# Negative-ion lipid species in the canine cancer cell line Tyler1 (1 to 171 of 343)

Tyler1 is one of 31 canine tumour cell lines from an established veterinary cancer cell line panel that were profiled to relate lipid composition to sensitivity to ferroptosis. Ferroptosis is an iron-dependent cell death driven by peroxidation of membrane phospholipids carrying polyunsaturated fatty acids, which the enzyme GPX4 normally protects against. Untreated cells grown in RPMI with fetal bovine serum were pelleted, and their lipids were extracted with methyl-tert-butyl ether and analysed by reversed-phase LC-MS/MS in negative-ion mode.

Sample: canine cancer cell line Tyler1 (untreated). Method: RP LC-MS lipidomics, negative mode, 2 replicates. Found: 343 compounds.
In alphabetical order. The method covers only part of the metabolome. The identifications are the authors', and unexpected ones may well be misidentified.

* Arachidonic acid
* CL 16:0_16:0_16:1_18:1 (tentative)
* CL 16:0_16:0_18:1_18:1
* CL 16:0_16:0_18:1_20:4 (tentative)
* CL 16:0_16:1_16:1_18:1 (tentative)
* CL 16:0_16:1_16:1_22:6 (tentative)
* CL 16:0_16:1_18:1_18:1
* CL 16:0_16:1_18:1_20:4 (tentative)
* CL 16:0_18:0_18:1_18:1
* CL 16:0_18:1_18:1_18:1
* CL 16:0_18:1_18:1_20:4 (tentative)
* CL 16:1_16:1_16:1_18:1 (tentative)
* CL 16:1_16:1_18:1_18:1
* CL 16:1_16:1_18:1_18:2
* CL 16:1_16:1_18:1_18:4 (tentative)
* CL 16:1_16:1_18:1_20:4 (tentative)
* CL 16:1_16:1_18:1_22:4 (tentative)
* CL 16:1_18:1_18:1_18:1
* CL 16:1_18:1_18:1_18:2
* CL 16:1_18:1_18:2_18:2
* CL 16:1_18:1_18:2_20:4
* CL 18:0_18:1_18:1_18:1 (tentative)
* CL 18:1_18:1_18:1_18:1
* CL 18:1_18:1_18:1_18:2
* CL 18:1_18:1_18:1_20:4 (tentative)
* CL 18:1_18:1_18:2_18:2
* CL 18:1_18:1_18:2_20:4 (tentative)
* CL 18:1_18:2_18:2_18:2
* CL 18:1_18:2_18:2_20:4
* DHA
* Eicosatrienoic acid
* EPA
* FA 16:1
* FA 18:1
* FA 18:2
* LPC 16:0
* LPC 16:1
* LPC 18:0
* LPC 18:1
* LPE 16:0
* LPE 16:1
* LPE 18:0
* LPE 18:1
* LPE 20:2
* LPE 20:4
* LPE 22:4
* LPE 22:5
* LPE 24:1
* LPE O-18:1
* LPE P-16:0
* LPE P-20:0
* LPG 16:0
* LPG 18:1
* LPG 22:6
* LPI 18:0
* LPI 18:1
* LPI 20:3
* LPI 20:4
* LPS 18:1
* Palmitic acid
* PC 14:0_14:0
* PC 14:0_14:1
* PC 14:0_16:0
* PC 14:0_16:1
* PC 14:1_16:1
* PC 14:1_20:4
* PC 15:0_16:0
* PC 15:0_16:1
* PC 15:1_16:1
* PC 15:1_18:2
* PC 16:0_16:0
* PC 16:0_16:1
* PC 16:0_17:1
* PC 16:0_18:0
* PC 16:0_18:1
* PC 16:0_18:3
* PC 16:0_20:0
* PC 16:0_20:3
* PC 16:0_20:4
* PC 16:0_20:5
* PC 16:0_22:1
* PC 16:0_22:6
* PC 16:0_24:0
* PC 16:0_24:1
* PC 16:0_26:0
* PC 16:1_16:1
* PC 16:1_17:1
* PC 16:1_18:1
* PC 16:1_18:2
* PC 16:1_18:3
* PC 16:1_20:4
* PC 16:1_20:5
* PC 16:1_22:6
* PC 17:0_18:0
* PC 17:1_18:1
* PC 17:1_20:2
* PC 17:1_20:4
* PC 18:0_18:1
* PC 18:0_18:3
* PC 18:0_18:4
* PC 18:0_20:4
* PC 18:0_20:5
* PC 18:0_22:3
* PC 18:0_22:4
* PC 18:0_22:5
* PC 18:0_22:6
* PC 18:0_24:4
* PC 18:1_18:1
* PC 18:1_18:2
* PC 18:1_19:0
* PC 18:1_19:1
* PC 18:1_20:1
* PC 18:1_20:2
* PC 18:1_20:4
* PC 18:1_20:5
* PC 18:1_22:1
* PC 18:1_22:2
* PC 18:1_22:4
* PC 18:1_22:5
* PC 18:1_22:6
* PC 18:1_24:0
* PC 18:1_24:1
* PC 18:1_24:2
* PC 19:0_20:2
* PC 20:1_20:3
* PC 20:3_20:4
* PC 20:4_20:4
* PC 20:4_22:5
* PC 20:4_22:6
* PC O-16:0/14:0
* PC O-16:0/16:0
* PC O-16:0/16:1
* PC O-16:0/20:4
* PC O-16:0/22:1
* PC O-16:1/18:1
* PC O-18:0/16:0
* PC O-18:0/18:1
* PC O-18:0/20:4
* PC O-18:0/22:1
* PC O-18:0/22:4
* PC O-18:1/16:0
* PC O-18:1/16:1
* PC O-18:1/20:4
* PC O-20:0/16:0
* PC O-22:0/16:0
* PC P-16:0/16:0
* PC P-16:0/20:4
* PC P-16:1/18:1
* PC P-16:1/22:4
* PC P-18:1/20:4
* PE 14:0_16:0
* PE 14:0_16:1
* PE 14:0_20:4
* PE 16:0/16:0
* PE 16:0_16:1
* PE 16:0_17:1
* PE 16:0_18:0
* PE 16:0_18:1
* PE 16:0_18:3
* PE 16:0_20:3
* PE 16:0_20:4
* PE 16:0_20:5
* PE 16:0_22:6
* PE 16:1_16:1
* PE 16:1_17:1
* PE 16:1_18:1
* PE 16:1_18:2
* PE 16:1_20:3
* PE 16:1_20:4
* PE 16:1_20:5
* PE 16:1_22:5

The species cover the anionic and zwitterionic membrane phospholipids (PC, PE, PI, PS, PG), their lyso forms, free fatty acids and mitochondrial cardiolipins. Phospholipids carrying arachidonoyl (20:4), adrenoyl (22:4) and docosahexaenoyl (22:6) chains, such as PE 18:0_20:4 and PE 18:0_22:4, are the classic substrates of ferroptotic peroxidation, and ether and plasmalogen PE species are also well represented. Neutral lipids, sphingomyelins and ceramides are not part of this negative-mode list.